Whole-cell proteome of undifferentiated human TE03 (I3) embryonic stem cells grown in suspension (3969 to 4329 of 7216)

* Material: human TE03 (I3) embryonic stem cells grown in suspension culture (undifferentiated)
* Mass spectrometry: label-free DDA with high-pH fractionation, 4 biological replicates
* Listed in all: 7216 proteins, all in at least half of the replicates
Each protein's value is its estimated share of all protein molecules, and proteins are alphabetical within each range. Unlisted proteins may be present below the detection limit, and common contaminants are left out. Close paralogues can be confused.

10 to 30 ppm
Symbol	Protein
AARS2	Alanine--tRNA ligase, mitochondrial
ABHD16A	Phosphatidylserine lipase ABHD16A
ABHD17B	Alpha/beta hydrolase domain-containing protein 17B
ABT1	Activator of basal transcription 1
ACBD5	Acyl-CoA-binding domain-containing protein 5
ACP3	Prostatic acid phosphatase
ACTMAP	Actin maturation protease
AGPAT4	1-acyl-sn-glycerol-3-phosphate acyltransferase delta
AHCYL1	S-adenosylhomocysteine hydrolase-like protein 1
ALG5	Dolichyl-phosphate beta-glucosyltransferase
ANAPC2	Anaphase-promoting complex subunit 2
ANKRD18B/ANKRD18A	Ankyrin repeat domain-containing protein 18B
ANKZF1	tRNA endonuclease ANKZF1
ARL6IP4	ADP-ribosylation factor-like protein 6-interacting protein 4
ASCC3	Activating signal cointegrator 1 complex subunit 3
ASDURF	ASNSD1 upstream open reading frame protein
ASL	Argininosuccinate lyase
AVL9	Late secretory pathway protein AVL9 homolog
BABAM1	BRISC and BRCA1-A complex member 1
BAZ2A	Bromodomain adjacent to zinc finger domain protein 2A
BCL2L1	Bcl-2-like protein 1
BCL2L13	Bcl-2-like protein 13
BIRC6	Dual E2 ubiquitin-conjugating enzyme/E3 ubiquitin-protein ligase BIRC6
BLOC1S5	Biogenesis of lysosome-related organelles complex 1 subunit 5
BPHL	Serine hydrolase BPHL
BRD2	Bromodomain-containing protein 2
BRMS1	Breast cancer metastasis-suppressor 1
BRPF3	Bromodomain and PHD finger-containing protein 3
BTAF1	TATA-binding protein-associated factor 172
C1GALT1C1	C1GALT1-specific chaperone 1
C5orf22	UPF0489 protein C5orf22
CBLL1	E3 ubiquitin-protein ligase Hakai
CCDC117	Coiled-coil domain-containing protein 117
CCDC9	Coiled-coil domain-containing protein 9
CCNB2	G2/mitotic-specific cyclin-B2
CCNL1	Cyclin-L1
CDC42BPB	Serine/threonine-protein kinase MRCK beta
CDC42EP5	Cdc42 effector protein 5
CDK12	Cyclin-dependent kinase 12
CDK16	Cyclin-dependent kinase 16
CENPH	Centromere protein H
CEP41	Centrosomal protein of 41 kDa
CEP85	Centrosomal protein of 85 kDa
CHCHD6	MICOS complex subunit MIC25
CHD1L	Chromodomain-helicase-DNA-binding protein 1-like
CHPT1	Cholinephosphotransferase 1
CLPTM1L	Lipid scramblase CLPTM1L
CLYBL	Citramalyl-CoA lyase, mitochondrial
CNOT8	CCR4-NOT transcription complex subunit 8
CNPY4	Protein canopy homolog 4
COG1	Conserved oligomeric Golgi complex subunit 1
COG2	Conserved oligomeric Golgi complex subunit 2
COG3	Conserved oligomeric Golgi complex subunit 3
COL18A1	Collagen alpha-1(XVIII) chain
COMMD4	COMM domain-containing protein 4
COMMD9	COMM domain-containing protein 9
COX11	Cytochrome c oxidase assembly protein COX11, mitochondrial
COX19	Cytochrome c oxidase assembly protein COX19
CSRP1	Cysteine and glycine-rich protein 1
CXXC1	CXXC-type zinc finger protein 1
DBT	Lipoamide acyltransferase component of branched-chain alpha-keto acid dehydrogenase complex, mitochondrial
DDRGK1	DDRGK domain-containing protein 1
DDX31	ATP-dependent DNA helicase DDX31
DDX51	ATP-dependent RNA helicase DDX51
DDX59	Probable ATP-dependent RNA helicase DDX59
DENND10/DENND10P1	DENN domain-containing protein 10
DHX57	Putative ATP-dependent RNA helicase DHX57
DLG1	Disks large homolog 1
DMXL1	DmX-like protein 1
DNAJC21	DnaJ homolog subfamily C member 21
DNAJC5	DnaJ homolog subfamily C member 5
DNAL1	Dynein axonemal light chain 1
DOCK7	Dedicator of cytokinesis protein 7
DTNBP1	Dysbindin
DTWD1	tRNA-uridine aminocarboxypropyltransferase 1
DUSP12	Dual specificity protein phosphatase 12
EGFL7	Epidermal growth factor-like protein 7
ELMO2	Engulfment and cell motility protein 2
EMSY	BRCA2-interacting transcriptional repressor EMSY
EPHB4	Ephrin type-B receptor 4
EPN2	Epsin 2
ERCC6L	DNA excision repair protein ERCC-6-like
ERLEC1	Endoplasmic reticulum lectin 1
ERVH48-1	Suppressyn
ETNK1	Ethanolamine kinase 1
FAM114A1	Protein NOXP20
FASTKD1	FAST kinase domain-containing protein 1, mitochondrial
FHL2	Four and a half LIM domains protein 2
FLAD1	FAD synthase
FNBP1L	Formin-binding protein 1-like
FOXK2	Forkhead box protein K2
FRMD4B	FERM domain-containing protein 4B
GALNT1	Polypeptide N-acetylgalactosaminyltransferase 1
GALNT3	Polypeptide N-acetylgalactosaminyltransferase 3
GATD1	Glutamine amidotransferase-like class 1 domain-containing protein 1
GGA3	ADP-ribosylation factor-binding protein GGA3
GGT3P/GGT1/GGT2P	Putative glutathione hydrolase 3 proenzyme
GMEB2	Glucocorticoid modulatory element-binding protein 2
GOLM2	Protein GOLM2
GRAMD1A	Protein Aster-A
GSTCD	Glutathione S-transferase C-terminal domain-containing protein
GSTM4	Glutathione S-transferase Mu 4
GTF2A1	Transcription initiation factor IIA subunit 1
HAUS2	HAUS augmin-like complex subunit 2
HDAC6	Protein deacetylase HDAC6
HECTD1	E3 ubiquitin-protein ligase HECTD1
HLA-C	HLA class I histocompatibility antigen, C alpha chain
HLTF	Helicase-like transcription factor
HS2ST1	Heparan sulfate 2-O-sulfotransferase 1
HSD11B2	11-beta-hydroxysteroid dehydrogenase type 2
HTATSF1	17S U2 SnRNP complex component HTATSF1
IGSF8	Immunoglobulin superfamily member 8
INO80C	INO80 complex subunit C
INTS14	Integrator complex subunit 14
INTS3	Integrator complex subunit 3
INTS7	Integrator complex subunit 7
IPO11	Importin-11
IRF2BP2	Interferon regulatory factor 2-binding protein 2
IVNS1ABP	Influenza virus NS1A-binding protein
JMJD6	Bifunctional arginine demethylase and lysyl-hydroxylase JMJD6
KBTBD2	Kelch repeat and BTB domain-containing protein 2
KIAA1217	Sickle tail protein homolog
LACTB	Serine beta-lactamase-like protein LACTB, mitochondrial
LAMA5	Laminin subunit alpha-5
LAMB2	Laminin subunit beta-2
LDLRAP1	Low density lipoprotein receptor adapter protein 1
LIN7A	Protein lin-7 homolog A
LMCD1	LIM and cysteine-rich domains protein 1
LMO4	LIM domain transcription factor LMO4
LRAT	Lecithin retinol acyltransferase
LRCH4	Leucine-rich repeat and calponin homology domain-containing protein 4
LRRC8A	Volume-regulated anion channel subunit LRRC8A
LRRFIP1	Leucine-rich repeat flightless-interacting protein 1
LRRFIP2	Leucine-rich repeat flightless-interacting protein 2
LRSAM1	E3 ubiquitin-protein ligase LRSAM1
MACROD1	ADP-ribose glycohydrolase MACROD1
MAEA	E3 ubiquitin-protein transferase MAEA
MAGEA2	Melanoma-associated antigen 2
MAP2K3	Dual specificity mitogen-activated protein kinase kinase 3
MAP2K4	Dual specificity mitogen-activated protein kinase kinase 4
MAP3K7	Mitogen-activated protein kinase kinase kinase 7
MAP4K4	Mitogen-activated protein kinase kinase kinase kinase 4
MCCC1	Methylcrotonoyl-CoA carboxylase subunit alpha, mitochondrial
MCRS1	Microspherule protein 1
MED15	Mediator of RNA polymerase II transcription subunit 15
MED25	Mediator of RNA polymerase II transcription subunit 25
MEMO1	Protein MEMO1
METTL15/METTL15P1	12S rRNA N(4)-cytidine methyltransferase METTL15
METTL17	Ribosome assembly protein METTL17, mitochondrial
METTL21A	Protein N-lysine methyltransferase METTL21A
METTL9	Protein-L-histidine N-pros-methyltransferase
MFAP2	Microfibrillar-associated protein 2
MICAL1	[F-actin]-monooxygenase MICAL1
MINPP1	Multiple inositol polyphosphate phosphatase 1
MIOS	GATOR2 complex protein MIOS
MOCS2	Molybdopterin synthase catalytic subunit
MRI1	Methylthioribose-1-phosphate isomerase
MRM1	rRNA methyltransferase 1, mitochondrial
MSH3	DNA mismatch repair protein Msh3
MSRB2	Methionine-R-sulfoxide reductase B2, mitochondrial
NAA16	N-alpha-acetyltransferase 16, NatA auxiliary subunit
NBN	Nibrin
NCAPG2	Condensin-2 complex subunit G2
NCKAP1	Nck-associated protein 1
NFKB2	Nuclear factor NF-kappa-B p100 subunit
NFXL1	NF-X1-type zinc finger protein NFXL1
NIPBL	Nipped-B-like protein
NME4	Nucleoside diphosphate kinase, mitochondrial
NPC1	NPC intracellular cholesterol transporter 1
NSMCE3	Non-structural maintenance of chromosomes element 3 homolog
NT5DC2	5'-nucleotidase domain-containing protein 2
OFD1	Centriole and centriolar satellite protein OFD1
OIP5	Protein Mis18-beta
ORMDL1	ORM1-like protein 1
P3H4	Endoplasmic reticulum protein SC65
PANK4	4'-phosphopantetheine phosphatase
PARG	Poly(ADP-ribose) glycohydrolase
PCDH1	Protocadherin-1
PCGF6	Polycomb group RING finger protein 6
PDP1	[Pyruvate dehydrogenase [acetyl-transferring]]-phosphatase 1, mitochondrial
PEX11B	Peroxisomal membrane protein 11B
PGAM2	Phosphoglycerate mutase 2
PGM2L1	Glucose 1,6-bisphosphate synthase
PHACTR4	Phosphatase and actin regulator 4
PIAS4	E3 SUMO-protein ligase PIAS4
PIGK	GPI-anchor transamidase
PIK3C3	Phosphatidylinositol 3-kinase catalytic subunit type 3
PITPNA	Phosphatidylinositol transfer protein alpha isoform
PML	Protein PML
PNPLA6	Patatin-like phospholipase domain-containing protein 6
POGLUT3	Protein O-glucosyltransferase 3
POLR1A	DNA-directed RNA polymerase I subunit RPA1
POLR1B	DNA-directed RNA polymerase I subunit RPA2
POP1	Ribonucleases P/MRP protein subunit POP1
PPM1H	Protein phosphatase 1H
PPP4R1	Serine/threonine-protein phosphatase 4 regulatory subunit 1
PRKD2	Serine/threonine-protein kinase D2
PROCR	Endothelial protein C receptor
PRPF38B	Pre-mRNA-splicing factor 38B
PSMB8	Proteasome subunit beta type-8
PTER	N-acetyltaurine hydrolase
PTS	6-pyruvoyl tetrahydrobiopterin synthase
PUSL1	tRNA pseudouridine synthase-like 1
RAB11FIP1	Rab11 family-interacting protein 1
RAB24	Ras-related protein Rab-24
RAD1	Cell cycle checkpoint protein RAD1
RAI14	Ankycorbin
RASA1	Ras GTPase-activating protein 1
RBM3	RNA-binding protein 3
RCC1L	RCC1-like G exchanging factor-like protein
RFLNB	Refilin-B
RFXAP	Regulatory factor X-associated protein
RMC1	Regulator of MON1-CCZ1 complex
RMND1	Required for meiotic nuclear division protein 1 homolog
RNF25	E3 ubiquitin-protein ligase RNF25
ROCK1	Rho-associated protein kinase 1
RPP25L	Ribonuclease P protein subunit p25-like protein
RPUSD2	Pseudouridylate synthase RPUSD2
RTCA	RNA 3'-terminal phosphate cyclase
RTN4IP1	NAD(P)H oxidoreductase RTN4IP1, mitochondrial
SALL3	Sal-like protein 3
SCAF8	SR-related and CTD-associated factor 8
SDSL	Serine dehydratase-like
SELENOT	Thioredoxin reductase-like selenoprotein T
SHFL	Shiftless antiviral inhibitor of ribosomal frameshifting protein
SIRT5	NAD-dependent protein deacylase sirtuin-5, mitochondrial
SKP2	S-phase kinase-associated protein 2
SLC25A29	Mitochondrial basic amino acids transporter
SMAD1	Mothers against decapentaplegic homolog 1
SMARCAD1	SWI/SNF-related matrix-associated actin-dependent regulator of chromatin subfamily A containing DEAD/H box 1
SNAP29	Synaptosomal-associated protein 29
SORBS3	Vinexin
SPC24	Kinetochore protein Spc24
SPDL1	Protein Spindly
SPG7	Mitochondrial inner membrane m-AAA protease component paraplegin
SPRYD7	SPRY domain-containing protein 7
SRBD1	S1 RNA-binding domain-containing protein 1
STAT6	Signal transducer and activator of transcription 6
SUN2	SUN domain-containing protein 2
SZRD1	SUZ RNA-binding domain-containing
TAF4	Transcription initiation factor TFIID subunit 4
TAF5	Transcription initiation factor TFIID subunit 5
TARS2	Threonine--tRNA ligase, mitochondrial
TBC1D4	TBC1 domain family member 4
TCEAL4	Transcription elongation factor A protein-like 4
THG1L	Probable tRNA(His) guanylyltransferase
TLE5	TLE family member 5
TMEM115	Transmembrane protein 115
TMEM161A	Transmembrane protein 161A
TMEM177	Transmembrane protein 177
TOM1	Target of Myb1 membrane trafficking protein
TRAPPC11	Trafficking protein particle complex subunit 11
TRAPPC12	Trafficking protein particle complex subunit 12
TRAPPC6A	Trafficking protein particle complex subunit 6A
TRIM56	E3 ubiquitin-protein ligase TRIM56
TRIML2	Probable E3 ubiquitin-protein ligase TRIML2
TRIP10	Cdc42-interacting protein 4
TRMT1L	tRNA (guanine(27)-N(2))-dimethyltransferase
TSR1	Pre-rRNA-processing protein TSR1 homolog
TSR2	Pre-rRNA-processing protein TSR2 homolog
TTC39C	Tetratricopeptide repeat protein 39C
TTI2	TELO2-interacting protein 2
TUBB4A	Tubulin beta-4A chain
TUT7	Terminal uridylyltransferase 7
UBAC1	Ubiquitin-associated domain-containing protein 1
UBE2L6	Ubiquitin/ISG15-conjugating enzyme E2 L6
UBE3C	Ubiquitin-protein ligase E3C
UBE4A	Ubiquitin conjugation factor E4 A
UBE4B	Ubiquitin conjugation factor E4 B
UPF2	Regulator of nonsense transcripts 2
UTP25	U3 small nucleolar RNA-associated protein 25 homolog
UTP3	Something about silencing protein 10
UTRN	Utrophin
VAMP7	Vesicle-associated membrane protein 7
VCAN	Versican core protein
VIRMA	Protein virilizer homolog
VPS33A	Vacuolar protein sorting-associated protein 33A
VPS51	Vacuolar protein sorting-associated protein 51 homolog
VRK3	Serine/threonine-protein kinase VRK3
VWA8	von Willebrand factor A domain-containing protein 8
WDR11	WD repeat-containing protein 11
WDR41	WD repeat-containing protein 41
WDR48	WD repeat-containing protein 48
XPC	DNA repair protein complementing XP-C cells
XXYLT1	Xyloside xylosyltransferase 1
YBEY	Endoribonuclease YbeY
YEATS4	YEATS domain-containing protein 4
ZBED1	E3 SUMO-protein ligase ZBED1
ZFAND2B	AN1-type zinc finger protein 2B
ZNF22	Zinc finger protein 22
ZNF609	Zinc finger protein 609
ZNF830	Zinc finger protein 830
ZNHIT3	Zinc finger HIT domain-containing protein 3
ZSCAN10	Zinc finger and SCAN domain-containing protein 10

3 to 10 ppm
Symbol	Protein
ACTR5	Actin-related protein 5
ALG6	Dolichyl pyrophosphate Man9GlcNAc2 alpha-1,3-glucosyltransferase
ARID1B	AT-rich interactive domain-containing protein 1B
AURKB	Aurora kinase B
B3GNT7	UDP-GlcNAc:betaGal beta-1,3-N-acetylglucosaminyltransferase 7
BCAR1	Breast cancer anti-estrogen resistance protein 1
CC2D1A	Coiled-coil and C2 domain-containing protein 1A
CDK18	Cyclin-dependent kinase 18
COQ8B	Atypical kinase COQ8B, mitochondrial
CRLF3	Cytokine receptor-like factor 3
DHX34	Probable ATP-dependent RNA helicase DHX34
DIPK2A	Divergent protein kinase domain 2A
DNAJB4	DnaJ homolog subfamily B member 4
DTNA	Dystrobrevin alpha
DUS2	tRNA-dihydrouridine(20) synthase [NAD(P)+]-like
ELOVL5	Very long chain fatty acid elongase 5
ELP5	Elongator complex protein 5
EML2	Echinoderm microtubule-associated protein-like 2
GABRB3	Gamma-aminobutyric acid receptor subunit beta-3
GGCX	Vitamin K-dependent gamma-carboxylase
GPHN	Gephyrin
HAUS4	HAUS augmin-like complex subunit 4
HMG20B	SWI/SNF-related matrix-associated actin-dependent regulator of chromatin subfamily E member 1-related
HSPB8	Heat shock protein beta-8
IFT20	Intraflagellar transport protein 20 homolog
INTS1	Integrator complex subunit 1
ITGB5	Integrin beta-5
LENG8	Leukocyte receptor cluster member 8
LRCH2	Leucine-rich repeat and calponin homology domain-containing protein 2
LRRC8D	Volume-regulated anion channel subunit LRRC8D
MCL1	Induced myeloid leukemia cell differentiation protein Mcl-1
MED22	Mediator of RNA polymerase II transcription subunit 22
MMADHC	Cobalamin trafficking protein CblD
MORC2	ATPase MORC2
MTFR1	Mitochondrial fission regulator 1
MTMR12	Myotubularin-related protein 12
NCAPD3	Condensin-2 complex subunit D3
NCBP3	Nuclear cap-binding protein subunit 3
NSMCE2	E3 SUMO-protein ligase NSE2
OBI1	ORC ubiquitin ligase 1
OPLAH	5-oxoprolinase
PAN2	PAN2-PAN3 deadenylation complex catalytic subunit PAN2
PARS2	Probable proline--tRNA ligase, mitochondrial
PCYOX1L	Prenylcysteine oxidase 1-like
PHYHD1	Phytanoyl-CoA dioxygenase domain-containing protein 1
PSME4	Proteasome activator complex subunit 4
PTAR1	Protein prenyltransferase alpha subunit repeat-containing protein 1
RUSF1	RUS family member 1
SAAL1	Protein SAAL1
SAMD1	Sterile alpha motif domain-containing protein 1
SEPTIN8	Septin-8
SH3KBP1	SH3 domain-containing kinase-binding protein 1
SIRT3	NAD-dependent protein deacetylase sirtuin-3, mitochondrial
SORBS1	Sorbin and SH3 domain-containing protein 1
SRFBP1	Serum response factor-binding protein 1
SS18L2	SS18-like protein 2
STK3	Serine/threonine-protein kinase 3
STX10	Syntaxin-10
TIMM29	Mitochondrial import inner membrane translocase subunit Tim29
TMEM11	Transmembrane protein 11, mitochondrial
TRAF4	TNF receptor-associated factor 4
TRUB2	Pseudouridylate synthase TRUB2, mitochondrial
WDR55	WD repeat-containing protein 55
WDSUB1	WD repeat, SAM and U-box domain-containing protein 1
XAB2	Pre-mRNA-splicing factor SYF1
XRCC4	DNA repair protein XRCC4
ZNRF2	E3 ubiquitin-protein ligase ZNRF2